# Malonyl-CoA-acyl carrier protein transacylase (MCAT), Bos taurus

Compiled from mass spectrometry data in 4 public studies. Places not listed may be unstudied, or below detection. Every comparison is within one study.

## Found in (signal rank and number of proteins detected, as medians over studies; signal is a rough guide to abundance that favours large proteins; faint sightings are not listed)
* blastocyst	no. 820 of 2000 (1 study)
* 4-6 cell embryo	no. 770 of 1600 (1 study)
* 8-12 cell embryo	no. 780 of 1600 (1 study)
* embryo	no. 810 of 1700 (1 study)
* granulosa cells	no. 1900 of 4100 (1 study)
* kidney	no. 2900 of 5200 (1 study)